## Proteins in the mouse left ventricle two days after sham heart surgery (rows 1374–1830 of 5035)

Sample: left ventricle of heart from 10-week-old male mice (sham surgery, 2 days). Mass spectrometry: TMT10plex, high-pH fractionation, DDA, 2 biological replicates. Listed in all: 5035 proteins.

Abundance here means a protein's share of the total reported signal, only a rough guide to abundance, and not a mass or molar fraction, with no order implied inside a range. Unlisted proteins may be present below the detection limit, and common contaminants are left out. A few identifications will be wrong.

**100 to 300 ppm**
AP2-associated protein kinase 1 (Aak1); Alanine--tRNA ligase, mitochondrial (Aars2); 4-aminobutyrate aminotransferase, mitochondrial (Abat); ATP-dependent translocase ABCB1 (Abcb1a); Multidrug resistance-associated protein 1 (Abcc1); Phosphatidylserine lipase ABHD16A (Abhd16a); Cytosolic acyl coenzyme A thioester hydrolase (Acot7); Actin-related protein 10 (Actr10); Acylphosphatase-1 (Acyp1); 2-aminoethanethiol dioxygenase (Ado); ADP-ribosylhydrolase ARH1 (Adprh); Proteasomal ubiquitin receptor ADRM1 (Adrm1); S-adenosylhomocysteine hydrolase-like protein 1 (Ahcyl1); 5-aminolevulinate synthase, non-specific, mitochondrial (Alas1); Ankyrin-2 (Ank2); Ankyrin repeat and SAM domain-containing protein 1A (Anks1a); Aminopeptidase N (Anpep); Amine oxidase [copper-containing] 3 (Aoc3); AP-1 complex subunit gamma-1 (Ap1g1); AP-2 complex subunit beta (Ap2b1); AP-3 complex subunit delta-1 (Ap3d1); Methylthioribulose-1-phosphate dehydratase (Apip); Beta-2-glycoprotein 1 (Apoh); ADP-ribosylation factor GTPase-activating protein 1 (Arfgap1); Arfaptin-1 (Arfip1); Rho guanine nucleotide exchange factor 2 (Arhgef2).
E3 ubiquitin-protein ligase ARIH1 (Arih1); ADP-ribosylation factor-like protein 8B (Arl8b); Armadillo repeat-containing protein 1 (Armc1); Armadillo repeat-containing protein 6 (Armc6); Damage-control phosphatase ARMT1 (Armt1); Actin-related protein 2/3 complex subunit 4 (Arpc4); Arf-GAP with SH3 domain, ANK repeat and PH domain-containing protein 2 (Asap2); Tether containing UBX domain for GLUT4 (Aspscr1); Argininosuccinate synthase (Ass1); ATPase inhibitor, mitochondrial (Atp5if1); ATP synthase F(0) complex subunit j, mitochondrial (Atp5mj); ATP synthase peripheral stalk subunit F6, mitochondrial (Atp5pf); V-type proton ATPase subunit C 1 (Atp6v1c1); Phospholipid-transporting ATPase IA (Atp8a1); ATP synthase mitochondrial F1 complex assembly factor 2 (Atpaf2); Zinc-alpha-2-glycoprotein (Azgp1); Bleomycin hydrolase (Blmh); Vesicle transport protein SEC20 (Bnip1); Bisphosphoglycerate mutase (Bpgm); Mitotic checkpoint protein BUB3 (Bub3); Voltage-dependent L-type calcium channel subunit alpha-1C (Cacna1c); Calcyclin-binding protein (Cacybp); Calcium/calmodulin-dependent protein kinase type II subunit gamma (Camk2g); Cell division cycle and apoptosis regulator protein 1 (Ccar1); Coiled-coil domain-containing protein 25 (Ccdc25); PAT complex subunit CCDC47 (Ccdc47).
Mitochondrial potassium channel (Ccdc51); T-complex protein 1 subunit zeta-2 (Cct6b); Complement component C1q receptor (Cd93); Cell division control protein 42 homolog (Cdc42); CDK5 regulatory subunit-associated protein 3 (Cdk5rap3); MICOS complex subunit Mic19 (Chchd3); Chitinase-like protein 3 (Chil3); Cysteine and histidine-rich domain-containing protein 1 (Chordc1); Chloride intracellular channel protein 5 (Clic5); Collagen alpha-1(XIV) chain (Col14a1); Coatomer subunit gamma-2 (Copg2); COP9 signalosome complex subunit 5 (Cops5); Cytochrome c oxidase subunit 7A2, mitochondrial (Cox7a2); Cytochrome c oxidase subunit 7A2-like, mitochondrial (Cox7a2l); Copine-3 (Cpne3); Cysteine-rich protein 2 (Crip2); Peroxisomal carnitine O-octanoyltransferase (Crot); Quinone oxidoreductase (Cryz); Cold shock domain-containing protein E1 (Csde1); Catenin alpha-3 (Ctnna3); Cullin-4A (Cul4a); Cytoplasmic FMR1-interacting protein 1 (Cyfip1); CYFIP-related Rac1 interactor B (Cyrib); Aspartate--tRNA ligase, mitochondrial (Dars2); Drebrin-like protein (Dbnl); m7GpppX diphosphatase (Dcps).
Protein DDI1 homolog 2 (Ddi2); Nucleolar RNA helicase 2 (Ddx21); Spliceosome RNA helicase Ddx39b (Ddx39b); DENN domain-containing protein 4C (Dennd4c); DENN domain-containing protein 5B (Dennd5b); Dehydrogenase/reductase SDR family member 1 (Dhrs1); Diablo IAP-binding mitochondrial protein (Diablo); Protein diaphanous homolog 1 (Diaph1); Disco-interacting protein 2 homolog B (Dip2b); DIS3-like exonuclease 2 (Dis3l2); Disks large homolog 1 (Dlg1); DnaJ homolog subfamily A member 1 (Dnaja1); DnaJ homolog subfamily B member 11 (Dnajb11); Mitochondrial import inner membrane translocase subunit TIM14 (Dnajc19); DnaJ homolog subfamily C member 28 (Dnajc28); DnaJ homolog subfamily C member 8 (Dnajc8); Dedicator of cytokinesis protein 6 (Dock6); Dipeptidase 1 (Dpep1); Developmentally-regulated GTP-binding protein 2 (Drg2); Dual specificity protein phosphatase 3 (Dusp3); Deoxyuridine 5'-triphosphate nucleotidohydrolase (Dut); Cytoplasmic dynein 1 light intermediate chain 2 (Dync1li2); Elongation factor-like GTPase 1 (Efl1); Egl nine homolog 1 (Egln1); Translation initiation factor eIF2B subunit alpha (Eif2b1); Translation initiation factor eIF2B subunit beta (Eif2b2).
Eukaryotic translation initiation factor 3 subunit F (Eif3f); Eukaryotic translation initiation factor 3 subunit J-A (Eif3j1); Eukaryotic initiation factor 4A-II (Eif4a2); Eukaryotic translation initiation factor 4E (Eif4e); Eukaryotic translation initiation factor 5 (Eif5); Elongator complex protein 1 (Elp1); NADH dehydrogenase (ubiquinone) 1 alpha subcom (ENSMUSP00000002452.6); fragile X mental retardation, autosomal homolog 2 (ENSMUSP00000018909.3); RIKEN cDNA 1700021F05 gene (ENSMUSP00000019932.3); Hbs1-like (S. cerevisiae) (ENSMUSP00000020153.8); secretion associated Ras related GTPase 1A (ENSMUSP00000020285.8); glycosylphosphatidylinositol specific phosphol (ENSMUSP00000021773.5); histidine-rich glycoprotein (ENSMUSP00000023590.8); protein arginine N-methyltransferase 5 (ENSMUSP00000023873.5); trafficking protein particle complex 8 (ENSMUSP00000025177.6); kinesin light chain 2 (ENSMUSP00000025798.6); regulatory associated protein of MTOR, compl (ENSMUSP00000026671.6); Ras association (RalGDS/AF-6) and pleckstrin h (ENSMUSP00000027168.5); leucine carboxyl methyltransferase 1 (ENSMUSP00000033025.5); neuroblastoma amplified sequence (ENSMUSP00000036082.8); phosphoenolpyruvate carboxykinase 2 (mitochondria (ENSMUSP00000038555.3); nucleoporin 205 (ENSMUSP00000039656.9); UPF0598 protein C8orf82 homolog (ENSMUSP00000039910.8); alkylglycerone phosphate synthase (ENSMUSP00000041967.7); thrombospondin 1 (ENSMUSP00000044903.8); cysteinyl-tRNA synthetase 2 (mitochondrial)(put (ENSMUSP00000046453.5).
dedicator of cytokinesis 9 (ENSMUSP00000047881.7); mitochondrial ribosomal protein S35 (ENSMUSP00000048348.7); T cell activation inhibitor, mitochondrial (ENSMUSP00000049759.7); mitochondrial ribosomal protein S10 (ENSMUSP00000055301.6); uveal autoantigen with coiled-coil domains and ank (ENSMUSP00000062047.6); methyltransferase like 7A1 (ENSMUSP00000065271.3); lipin 1 (ENSMUSP00000070583.5); sorting nexin 12 (ENSMUSP00000077038.3); mediator of cell motility 1 (ENSMUSP00000077553.6); huntingtin (ENSMUSP00000078945.2); eukaryotic translation initiation factor 4 g (ENSMUSP00000081232.5); family with sequence similarity 175, member (ENSMUSP00000081541.6); kinesin light chain 1 (ENSMUSP00000082004.5); predicted pseudogene 10116 (ENSMUSP00000088372.6); bridging integrator 1 (ENSMUSP00000089590.5); tuberous sclerosis 2 (ENSMUSP00000094986.1); proline rich basic protein 1 (ENSMUSP00000095224.1); major urinary protein 10 (ENSMUSP00000095655.2); Janus kinase 1 (ENSMUSP00000099842.3); immunoglobulin kappa constant (ENSMUSP00000100206.1); Immunoglobulin heavy constant gamma 3 (ENSMUSP00000100219.1); eukaryotic translation initiation factor 2B, (ENSMUSP00000102056.2); microtubule-associated protein tau (ENSMUSP00000102601.1); clathrin interactor 1 (ENSMUSP00000104883.1); syntrophin, acidic 1 (ENSMUSP00000105350.1); STEAP family member 3 (ENSMUSP00000108258.1).
dystrobrevin alpha (ENSMUSP00000111498.2); trimethyllysine hydroxylase, epsilon (ENSMUSP00000111624.2); synaptojanin 1 (ENSMUSP00000113308.1); golgi integral membrane protein 4 (ENSMUSP00000114006.1); pterin 4 alpha carbinolamine dehydratase/dimeri (ENSMUSP00000115392.1); transmembrane emp24 protein transport domain c (ENSMUSP00000120904.1); neurobeachin like 1 (ENSMUSP00000124056.1); ubiquitin specific peptidase 7 (ENSMUSP00000124093.2); ataxin 2-like (ENSMUSP00000132959.1); potassium channel tetramerisation domain con (ENSMUSP00000139261.1); Protein 4.1 (Epb41); EPM2A-interacting protein 1 (Epm2aip1); Epidermal growth factor receptor substrate 15 (Eps15); Erbin (Erbin); Fatty acid-binding protein 5 (Fabp5); FAS-associated factor 2 (Faf2); F-BAR domain only protein 2 (Fcho2); Four and a half LIM domains protein 2 (Fhl2); FK506-binding protein 15 (Fkbp15); Peptidyl-prolyl cis-trans isomerase FKBP3 (Fkbp3); Peptidyl-prolyl cis-trans isomerase FKBP8 (Fkbp8); Formin-like protein 1 (Fmnl1); Tyrosine-protein kinase Fyn (Fyn); Glucose-6-phosphate 1-dehydrogenase X (G6pdx); Galactokinase (Galk1); N-acetylgalactosamine kinase (Galk2).
GTPase-activating protein and VPS9 domain-containing protein 1 (Gapvd1); Glutamyl-tRNA(Gln) amidotransferase subunit B, mitochondrial (Gatb); Golgi-specific brefeldin A-resistance guanine nucleotide exchange factor 1 (Gbf1); Guanylate-binding protein 7 (Gbp7); Guanine deaminase (Gda); Golgi to ER traffic protein 4 homolog (Get4); ADP-ribosylation factor-binding protein GGA1 (Gga1); GTPase IMAP family member 4 (Gimap4); Guanine nucleotide-binding protein subunit alpha-13 (Gna13); Glucosamine-6-phosphate deaminase 1 (Gnpda1); Golgi reassembly-stacking protein 2 (Gorasp2); Glycerol-3-phosphate acyltransferase 1, mitochondrial (Gpam); Glutathione peroxidase 1 (Gpx1); Translation factor Guf1, mitochondrial (Guf1); Histone H1.2 (H1-2); GDH/6PGL endoplasmic bifunctional protein (H6pd); Haloacid dehalogenase-like hydrolase domain-containing 5 (Hdhd5); Huntingtin-interacting protein 1 (Hip1); Heterogeneous nuclear ribonucleoprotein U-like protein 2 (Hnrnpul2); Hypoxanthine-guanine phosphoribosyltransferase (Hprt1); HCLS1-binding protein 3 (Hs1bp3); Very-long-chain 3-oxoacyl-CoA reductase (Hsd17b12); Heat shock 70 kDa protein 12A (Hspa12a); Heat shock protein beta-6 (Hspb6); Heat shock protein beta-7 (Hspb7); Serine protease HTRA2, mitochondrial (Htra2).
Inositol monophosphatase 2 (Impa2); Inosine-5'-monophosphate dehydrogenase 2 (Impdh2); Inositol polyphosphate-5-phosphatase A (Inpp5a); Insulin receptor (Insr); Isochorismatase domain-containing protein 2A (Isoc2a); IST1 homolog (Ist1); Integrin alpha-V (Itgav); Integrin beta-1-binding protein 2 (Itgb1bp2); Inter-alpha-trypsin inhibitor heavy chain H3 (Itih3); KH domain-containing, RNA-binding, signal transduction-associated protein 1 (Khdrbs1); Importin subunit alpha-5 (Kpna1); Serine beta-lactamase-like protein LACTB, mitochondrial (Lactb); LIM and SH3 domain protein 1 (Lasp1); Lipoyl synthase, mitochondrial (Lias); Hormone-sensitive lipase (Lipe); Vesicular integral-membrane protein VIP36 (Lman2); Endoplasmic reticulum junction formation protein lunapark (Lnpk); Lon protease homolog 2, peroxisomal (Lonp2); Leucine-rich repeat-containing protein 59 (Lrrc59); Cation-dependent mannose-6-phosphate receptor (M6pr); m-AAA protease-interacting protein 1, mitochondrial (Maip1); Dual specificity mitogen-activated protein kinase kinase 1 (Map2k1); Dual specificity mitogen-activated protein kinase kinase 4 (Map2k4); Mitogen-activated protein kinase 1 (Mapk1); Mitogen-activated protein kinase 3 (Mapk3); C-Jun-amino-terminal kinase-interacting protein 3 (Mapk8ip3).
MAP kinase-activated protein kinase 2 (Mapkapk2); Mitochondrial antiviral-signaling protein (Mavs); Cell surface glycoprotein MUC18 (Mcam); LRP chaperone MESD (Mesd); Methionine aminopeptidase 1 (Metap1); Methionine aminopeptidase 2 (Metap2); Methyltransferase-like 26 (Mettl26); Lactadherin (Mfge8); [F-actin]-monooxygenase MICAL1 (Mical1); [F-actin]-monooxygenase MICAL3 (Mical3); MICOS complex subunit MIC13 (Micos13); Mitochondrial dynamics protein MID51 (Mief1); Multiple inositol polyphosphate phosphatase 1 (Minpp1); Protein MIX23 (Mix23); MOB kinase activator 1A (Mob1a); Adenylyltransferase and sulfurtransferase MOCS3 (Mocs3); Macrophage mannose receptor 1 (Mrc1); Methylthioribose-1-phosphate isomerase (Mri1); Large ribosomal subunit protein bL17m (Mrpl17); Large ribosomal subunit protein bL19m (Mrpl19); Large ribosomal subunit protein mL38 (Mrpl38); Large ribosomal subunit protein uL4m (Mrpl4); Large ribosomal subunit protein uL29m (Mrpl47); Large ribosomal subunit protein mL49 (Mrpl49); Large ribosomal subunit protein bL9m (Mrpl9); Small ribosomal subunit protein uS2m (Mrps2).
Metastasis-associated protein MTA2 (Mta2); S-methyl-5'-thioadenosine phosphorylase (Mtap); ATP synthase F(0) complex subunit 8 (Mtatp8); Mitochondrial carrier homolog 1 (Mtch1); Protein LYRIC (Mtdh); NADH-ubiquinone oxidoreductase chain 5 (Mtnd5); Myotrophin (Mtpn); Microtubule-associated tumor suppressor candidate 2 homolog (Mtus2); Myosin-7 (Myh7); Myosin light chain kinase 3 (Mylk3); Myocardial zonula adherens protein (Myzap); N-acetylated-alpha-linked acidic dipeptidase 2 (Naalad2); N-acetylneuraminate-9-phosphate synthase (Nans); Nicotinate phosphoribosyltransferase (Naprt); NADH dehydrogenase [ubiquinone] 1 alpha subcomplex subunit 1 (Ndufa1); Protein arginine methyltransferase NDUFAF7, mitochondrial (Ndufaf7); Serine/threonine-protein kinase Nek9 (Nek9); Protein Niban 2 (Niban2); Neurolysin, mitochondrial (Nln); Probable aminopeptidase NPEPL1 (Npepl1); Ribosyldihydronicotinamide dehydrogenase [quinone] (Nqo2); RNA cytosine C(5)-methyltransferase NSUN2 (Nsun2); Cytosolic 5'-nucleotidase 1A (Nt5c1a); 5'-nucleotidase (Nt5e); Diphosphoinositol polyphosphate phosphohydrolase 1 (Nudt3); Mitochondrial coenzyme A diphosphatase NUDT8 (Nudt8).
OCIA domain-containing protein 1 (Ociad1); Protein O-GlcNAcase (Oga); 3-oxoacyl-[acyl-carrier-protein] synthase, mitochondrial (Oxsm); Serine/threonine-protein kinase OSR1 (Oxsr1); Prolyl 4-hydroxylase subunit alpha-2 (P4ha2); Paralemmin-1 (Palm); Protein mono-ADP-ribosyltransferase PARP4 (Parp4); Alpha-parvin (Parva); Poly(rC)-binding protein 1 (Pcbp1); Prenylcysteine oxidase 1 (Pcyox1); Choline-phosphate cytidylyltransferase A (Pcyt1a); 28 kDa heat- and acid-stable phosphoprotein (Pdap1); Dual specificity calcium/calmodulin-dependent 3',5'-cyclic nucleotide phosphodiesterase 1C (Pde1c); Sister chromatid cohesion protein PDS5 homolog B (Pds5b); Profilin-2 (Pfn2); 14 kDa phosphohistidine phosphatase (Phpt1); Phytanoyl-CoA dioxygenase domain-containing protein 1 (Phyhd1); Phosphatidylinositol 4-kinase type 2-alpha (Pi4k2a); Serine/threonine-protein kinase N1 (Pkn1); Serine/threonine-protein kinase N2 (Pkn2); 85/88 kDa calcium-independent phospholipase A2 (Pla2g6); Perilipin-5 (Plin5); Procollagen-lysine,2-oxoglutarate 5-dioxygenase 1 (Plod1); Polymerase delta-interacting protein 2 (Poldip2); Amidophosphoribosyltransferase (Ppat); Protein phosphatase 1F (Ppm1f).
Protein phosphatase 1G (Ppm1g); Protein phosphatase methylesterase 1 (Ppme1); Serine/threonine-protein phosphatase PP1-beta catalytic subunit (Ppp1cb); Protein phosphatase 1 regulatory subunit 12A (Ppp1r12a); Serine/threonine-protein phosphatase 6 catalytic subunit (Ppp6c); Serine/threonine-protein phosphatase 6 regulatory subunit 3 (Ppp6r3); Palmitoyl-protein thioesterase 1 (Ppt1); Peroxiredoxin-4 (Prdx4); Prolargin (Prelp); Prolyl endopeptidase-like (Prepl); 5'-AMP-activated protein kinase catalytic subunit alpha-2 (Prkaa2); Glucosidase 2 subunit beta (Prkcsh); cGMP-dependent protein kinase 1 (Prkg1); Pre-mRNA-processing factor 19 (Prpf19); Protein PRRC1 (Prrc1); Protein PRRC2C (Prrc2c); Protein prune homolog 2 (Prune2); Prosaposin (Psap); Proteasome subunit alpha type-2 (Psma2); Proteasome subunit beta type-4 (Psmb4); Proteasome activator complex subunit 1 (Psme1); Pentatricopeptide repeat-containing protein 2, mitochondrial (Ptcd2); N-acetyltaurine hydrolase (Pter); Prostaglandin E synthase 3 (Ptges3); Prostacyclin synthase (Ptgis); Focal adhesion kinase 1 (Ptk2).
Transcriptional regulator protein Pur-beta (Purb); Peroxidasin homolog (Pxdn); Glycogen phosphorylase, liver form (Pygl); KH domain-containing RNA-binding protein QKI (Qki); Ras-related protein Rab-10 (Rab10); Ras-related protein Rab-8A (Rab8a); Ras-related C3 botulinum toxin substrate 1 (Rac1); Ras-related protein Rap-1A (Rap1a); RNA-binding protein 14 (Rbm14); Raftlin (Rftn1); GTP-binding protein Rheb (Rheb); Transforming protein RhoA (Rhoa); Rab-interacting lysosomal protein (Rilp); Large ribosomal subunit protein eL14 (Rpl14); Large ribosomal subunit protein eL20 (Rpl18a); Large ribosomal subunit protein uL15 (Rpl27a); Large ribosomal subunit protein eL29 (Rpl29); Large ribosomal subunit protein eL30 (Rpl30); Large ribosomal subunit protein eL32 (Rpl32); Large ribosomal subunit protein eL34 (Rpl34); Large ribosomal subunit protein eL33 (Rpl35a); Large ribosomal subunit protein eL36 (Rpl36); Large ribosomal subunit protein eL42 (Rpl36a); Large ribosomal subunit protein P2 (Rplp2); Small ribosomal subunit protein uS19 (Rps15); Small ribosomal subunit protein eS17 (Rps17).
Ras-related protein R-Ras (Rras); Reticulon-3 (Rtn3); SUMO-activating enzyme subunit 1 (Sae1); Scaffold attachment factor B1 (Safb); Small COPII coat GTPase SAR1B (Sar1b); Spliceosome associated factor 3, U4/U6 recycling protein (Sart3); Secretory carrier-associated membrane protein 1 (Scamp1); Sec1 family domain-containing protein 2 (Scfd2); Sodium channel protein type 5 subunit alpha (Scn5a); SERPINE1 mRNA-binding protein 1 (Serbp1); Serine hydrolase-like protein (Serhl); Corticosteroid-binding globulin (Serpina6); Pigment epithelium-derived factor (Serpinf1); Alpha-2-antiplasmin (Serpinf2); Actin-histidine N-methyltransferase (Setd3); Splicing factor 3A subunit 1 (Sf3a1); Gamma-sarcoglycan (Sgcg); Sphingosine-1-phosphate lyase 1 (Sgpl1); Endophilin-B2 (Sh3glb2); Serine/threonine-protein kinase SIK3 (Sik3); NAD-dependent protein deacetylase sirtuin-2 (Sirt2); S-phase kinase-associated protein 1 (Skp1); Solute carrier family 12 member 4 (Slc12a4); Mitochondrial outer membrane protein SLC25A46 (Slc25a46); Solute carrier family 2, facilitated glucose transporter member 4 (Slc2a4); Amino acid transporter heavy chain SLC3A2 (Slc3a2).
Choline transporter-like protein 2 (Slc44a2); SWI/SNF complex subunit SMARCC2 (Smarcc2); Structural maintenance of chromosomes flexible hinge domain-containing protein 1 (Smchd1); Single-pass membrane and coiled-coil domain-containing protein 1 (Smco1); U5 small nuclear ribonucleoprotein 200 kDa helicase (Snrnp200); U1 small nuclear ribonucleoprotein 70 kDa (Snrnp70); Sorting nexin-27 (Snx27); Signal peptidase complex subunit 2 (Spcs2); Sorcin (Sri); Signal recognition particle subunit SRP68 (Srp68); Signal transducer and transcription activator 6 (Stat6); Serine/threonine-protein kinase 10 (Stk10); Serine/threonine-protein kinase 24 (Stk24); STE20/SPS1-related proline-alanine-rich protein kinase (Stk39); Stomatin-like protein 2, mitochondrial (Stoml2); Striatin (Strn); Dolichyl-diphosphooligosaccharide--protein glycosyltransferase subunit STT3A (Stt3a); E3 ubiquitin-protein ligase CHIP (Stub1); Syntaxin-12 (Stx12); Syntaxin-binding protein 3 (Stxbp3); Sulfite oxidase, mitochondrial (Suox); Tubulin-folding cofactor B (Tbcb); Telethonin (Tcap); Threonine synthase-like 2 (Thnsl2); THUMP domain-containing protein 1 (Thumpd1); Complex I assembly factor TIMMDC1, mitochondrial (Timmdc1).
TIP41-like protein (Tiprl); Tight junction protein 2 (Tjp2); Transmembrane emp24 domain-containing protein 4 (Tmed4); Transmembrane emp24 domain-containing protein 9 (Tmed9); Transmembrane protein 43 (Tmem43); Thioredoxin-related transmembrane protein 1 (Tmx1); Thioredoxin-related transmembrane protein 2 (Tmx2); Thioredoxin-related transmembrane protein 4 (Tmx4); 182 kDa tankyrase-1-binding protein (Tnks1bp1); TOM1-like protein 2 (Tom1l2); Trafficking kinesin-binding protein 1 (Trak1); Trafficking protein particle complex subunit 3 (Trappc3); E3 ubiquitin/ISG15 ligase TRIM25 (Trim25); Transcription intermediary factor 1-beta (Trim28); Tripartite motif-containing 55 (Trim55); Mitochondrial tRNA-specific 2-thiouridylase 1 (Trmu); CCA tRNA nucleotidyltransferase 1, mitochondrial (Trnt1); Thiosulfate sulfurtransferase (Tst); Twinfilin-1 (Twf1); (E3-independent) E2 ubiquitin-conjugating enzyme UBE2O (Ube2o); E3 ubiquitin-protein ligase UBR3 (Ubr3); Putative mitochondrial transporter UCP3 (Ucp3); Ubiquitin recognition factor in ER-associated degradation protein 1 (Ufd1); E3 UFM1-protein ligase 1 (Ufl1); Uroporphyrinogen decarboxylase (Urod); Ubiquitin carboxyl-terminal hydrolase 15 (Usp15).
Ubiquitin carboxyl-terminal hydrolase 19 (Usp19); Ubiquitin carboxyl-terminal hydrolase 28 (Usp28); Ubiquitin carboxyl-terminal hydrolase 4 (Usp4); Vesicle-associated membrane protein-associated protein A (Vapa); Very low-density lipoprotein receptor (Vldlr); Vacuolar protein sorting-associated protein 26B (Vps26b); Vacuolar protein sorting-associated protein 29 (Vps29); Vacuolar protein sorting-associated protein 4A (Vps4a); Vacuolar protein sorting-associated protein 4B (Vps4b); Xin actin-binding repeat-containing protein 2 (Xirp2); Synaptobrevin homolog YKT6 (Ykt6); 14-3-3 protein theta (Ywhaq); CAAX prenyl protease 1 homolog (Zmpste24); Zinc finger protein ZPR1 (Zpr1); Zinc finger ZZ-type and EF-hand domain-containing protein 1 (Zzef1).